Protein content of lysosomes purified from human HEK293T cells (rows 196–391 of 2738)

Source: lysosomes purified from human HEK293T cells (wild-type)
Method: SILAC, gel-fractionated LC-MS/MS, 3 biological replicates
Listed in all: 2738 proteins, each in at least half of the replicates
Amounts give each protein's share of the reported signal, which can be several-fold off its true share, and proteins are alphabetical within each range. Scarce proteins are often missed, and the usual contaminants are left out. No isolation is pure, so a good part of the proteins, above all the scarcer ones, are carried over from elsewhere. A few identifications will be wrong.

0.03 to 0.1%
AARS1; annotated in: cytoplasm and nucleus
ABCA3; annotated in: endosome and multivesicular body membrane
ABCB6; annotated in: cell membrane and mitochondrion
ACAT1; annotated in: mitochondrion
ACLY; annotated in: cytoplasm and cytosol
ACOT7; annotated in: cytoplasm and cytosol
ACTN4; annotated in: nucleus and cytoplasm
ACTR2; annotated in: cytoplasm and cytoskeleton
ADSL
AFDN; annotated in: cell junction and adherens junction
AGA; annotated in: lysosome
AGTRAP; annotated in: endoplasmic reticulum and Golgi
AHCY; annotated in: cytoplasm and melanosome
ALDH18A1; annotated in: mitochondrion
ALDH2; annotated in: mitochondrion
ALDH3A2; annotated in: microsome membrane and endoplasmic reticulum
ALDH7A1; annotated in: cytoplasm and cytosol
ALDOC
AP1G1; annotated in: Golgi and cytoplasmic vesicle
APMAP; annotated in: membrane
ARF4; annotated in: Golgi and membrane
ASNS
ATP1B3; annotated in: apical cell membrane and basolateral cell membrane
ATP2A2; annotated in: endoplasmic reticulum and sarcoplasmic reticulum membrane
ATP6V0A2; annotated in: cell membrane and endosome membrane
ATP6V1F; annotated in: cytoplasmic vesicle and secretory vesicle
B4DLN1 (cDNA FLJ60124, highly similar to Mitochondrial dicarboxylate carrier)
BAG5
BLOC1S1; annotated in: mitochondrion and cytoplasm
BMPR1A; annotated in: cell membrane and cell surface
C1QBP; annotated in: mitochondrion and nucleus
CALCOCO2; annotated in: cytoplasm and perinuclear region
CALM1; annotated in: cytoplasm and cytoskeleton
CALR; annotated in: endoplasmic reticulum and cytoplasm
CALU; annotated in: endoplasmic reticulum and Golgi
CCT6A; annotated in: cytoplasm
CD47; annotated in: cell membrane
CFL1; annotated in: nucleus and cytoplasm
CHMP6; annotated in: endomembrane system and endosome membrane
CLTC; annotated in: cytoplasmic vesicle membrane and membrane
CNNM2; annotated in: cell membrane
CNP; annotated in: membrane and melanosome
CNTN1; annotated in: cell membrane
COPS7B; annotated in: cytoplasm and nucleus
CS; annotated in: mitochondrion
CTNNA1; annotated in: cytoplasm and cytoskeleton
CTSH; annotated in: lysosome
CYB5R3; annotated in: endoplasmic reticulum and mitochondrion
CYP51A1; annotated in: endoplasmic reticulum and microsome membrane
DARS2; annotated in: mitochondrion
DDOST; annotated in: endoplasmic reticulum
DDX3X; annotated in: cell membrane and nucleus
DNAJA1; annotated in: membrane and cytoplasm
EHD1; annotated in: recycling endosome membrane and early endosome membrane
EHD4; annotated in: early endosome membrane and recycling endosome membrane
EMD; annotated in: nucleus
EPHX1; annotated in: microsome membrane and endoplasmic reticulum
ERLIN1; annotated in: endoplasmic reticulum
ERLIN2; annotated in: endoplasmic reticulum
ERO1A; annotated in: endoplasmic reticulum and Golgi
ERP29; annotated in: endoplasmic reticulum and melanosome
ETFB; annotated in: mitochondrion
FLNA; annotated in: cytoplasm and cell cortex
FTH1; annotated in: cytoplasm and lysosome
FTL; annotated in: cytoplasmic vesicle and autophagosome
FYN; annotated in: cytoplasm and nucleus
GALNS; annotated in: lysosome
GDAP2
GDI1; annotated in: cytoplasm and Golgi
GGA2; annotated in: Golgi and endosome membrane
GLUD1; annotated in: mitochondrion and endoplasmic reticulum
GNA11; annotated in: cell membrane and cytoplasm
GNA13; annotated in: cell membrane and melanosome
GNAS; annotated in: cell membrane
GNG12; annotated in: cell membrane
GPI; annotated in: cytoplasm and secreted
H2BC20P; annotated in: nucleus and chromosome
HADHB; annotated in: mitochondrion and endoplasmic reticulum
HM13; annotated in: endoplasmic reticulum and membrane
HMGB1; annotated in: nucleus and chromosome
HMGB3; annotated in: nucleus and chromosome
HMOX2; annotated in: microsome membrane and endoplasmic reticulum
HNRNPA2B1; annotated in: nucleus and nucleoplasm
HS6ST2; annotated in: membrane
HSD17B10; annotated in: mitochondrion
HSD17B4; annotated in: peroxisome
IFNAR1; annotated in: cell membrane and late endosome
IGF2R; annotated in: Golgi and endosome membrane
IMPDH2; annotated in: cytoplasm and nucleus
IPO5; annotated in: cytoplasm and nucleus
KIF1A; annotated in: cytoplasm and cytoskeleton
KIF5B; annotated in: cytoplasm and cytoskeleton
KPNB1; annotated in: cytoplasm and nucleus
KXD1; annotated in: lysosome
LAPTM4A; annotated in: endomembrane system
LMNA; annotated in: nucleus and nucleoplasm
LMNB2; annotated in: nucleus
MAN2B2; annotated in: secreted
MANBA; annotated in: lysosome
MARCKSL1; annotated in: cytoplasm and cytoskeleton
MFSD8; annotated in: endosome membrane and lysosome
MSN; annotated in: cell membrane and cytoplasm
MYH10; annotated in: cell projection and lamellipodium
MYL12B
NAPA; annotated in: cell membrane
NBR1; annotated in: cytoplasm and cytoplasmic vesicle
NDFIP1; annotated in: endosome membrane and Golgi
NOTCH2; annotated in: cell membrane and nucleus
NSDHL; annotated in: endoplasmic reticulum and lipid droplet
OAT; annotated in: mitochondrion
OSTM1; annotated in: lysosome
PABPC1; annotated in: cytoplasm and stress granule
PCMT1; annotated in: cytoplasm and cytosol
PCYOX1; annotated in: lysosome
PDHB; annotated in: mitochondrion
PFN1; annotated in: cytoplasm and cytoskeleton
PGK1; annotated in: cytoplasm and cytosol
PIN4; annotated in: nucleus and nucleolus
PLA2G15; annotated in: lysosome and secreted
PPIA; annotated in: cytoplasm and secreted
PRDX2; annotated in: cytoplasm
PRDX3; annotated in: mitochondrion and cytoplasm
PRDX4; annotated in: cytoplasm and endoplasmic reticulum
PSEN1; annotated in: endoplasmic reticulum and Golgi
RAB10; annotated in: cytoplasmic vesicle membrane and Golgi
RAB11A; annotated in: cell membrane and endosome membrane
RAB13; annotated in: cell membrane and cytoplasmic vesicle membrane
RAB14; annotated in: recycling endosome and early endosome membrane
RAB1A; annotated in: Golgi and endoplasmic reticulum
RAB2A; annotated in: endoplasmic reticulum and melanosome
RAB3GAP2; annotated in: cytoplasm and endoplasmic reticulum
RAB5A; annotated in: cell membrane and early endosome membrane
RAB8A; annotated in: cell membrane and Golgi
RAB9A; annotated in: cell membrane and endoplasmic reticulum
RALA; annotated in: cell membrane and cleavage furrow
RAP2A; annotated in: midbody and cell projection
RCC2; annotated in: nucleus and nucleolus
RCN1; annotated in: endoplasmic reticulum
RDH14
RMC1; annotated in: lysosome and late endosome membrane
RPL7A; annotated in: cytoplasm
RPLP0; annotated in: nucleus and cytoplasm
RPLP2
RTN3; annotated in: endoplasmic reticulum and Golgi
RUVBL1; annotated in: nucleus and nucleoplasm
RUVBL2; annotated in: nucleus and nucleoplasm
SACM1L; annotated in: endoplasmic reticulum and Golgi
SCP2; annotated in: peroxisome and cytoplasm
SEC22B; annotated in: endoplasmic reticulum and Golgi
SEPTIN2; annotated in: cytoplasm and cytoskeleton
SERPINH1; annotated in: endoplasmic reticulum
SHMT2; annotated in: mitochondrion and cytoplasm
SLC15A4; annotated in: lysosome and endosome membrane
SLC16A1; annotated in: cell membrane and basolateral cell membrane
SLC25A3; annotated in: mitochondrion
SLC35F6; annotated in: mitochondrion and lysosome
SLC39A1; annotated in: cell membrane and endoplasmic reticulum
SLC7A1; annotated in: cell membrane
SMC2; annotated in: nucleus and cytoplasm
SMC4; annotated in: nucleus and cytoplasm
SNAP23; annotated in: cell membrane and synapse
SNAPIN; annotated in: membrane and cytoplasm
SND1; annotated in: cytoplasm and nucleus
SPTAN1; annotated in: cytoplasm and cytoskeleton
SPTBN1; annotated in: cytoplasm and cytoskeleton
SSBP1; annotated in: mitochondrion
SSR1; annotated in: endoplasmic reticulum
STX6; annotated in: Golgi and recycling endosome membrane
STX8; annotated in: membrane
SYNGR2; annotated in: cytoplasmic vesicle membrane and cytoplasmic vesicle
SYPL1; annotated in: cytoplasmic vesicle membrane and melanosome
TAX1BP1; annotated in: cytoplasm and mitochondrion
TCP1; annotated in: cytoplasm and cytosol
TGFBR1; annotated in: cell membrane and cell junction
THBS1; annotated in: secreted and cell surface
TM7SF3; annotated in: cell membrane
TMED10; annotated in: endoplasmic reticulum and Golgi
TMEM106C; annotated in: endoplasmic reticulum and membrane
TMEM184C; annotated in: membrane
TMEM59; annotated in: late endosome membrane and lysosome
TMPO; annotated in: nucleus and chromosome
TMX1; annotated in: endoplasmic reticulum and mitochondrion
TOP2A; annotated in: cytoplasm and nucleus
TPI1; annotated in: cytoplasm
TSPAN6; annotated in: membrane
TXNDC5; annotated in: endoplasmic reticulum
UBA1; annotated in: cytoplasm and mitochondrion
UBE2N; annotated in: nucleus and cytoplasm
VAPB; annotated in: endoplasmic reticulum
VCP; annotated in: cytoplasm and cytosol
VMA21; annotated in: endoplasmic reticulum and cytoplasmic vesicle
VPS11; annotated in: endosome and late endosome membrane
VPS26A; annotated in: cytoplasm and endosome membrane
VPS35; annotated in: cytoplasm and membrane
YARS1; annotated in: cytoplasm and nucleus
YWHAZ; annotated in: cytoplasm and melanosome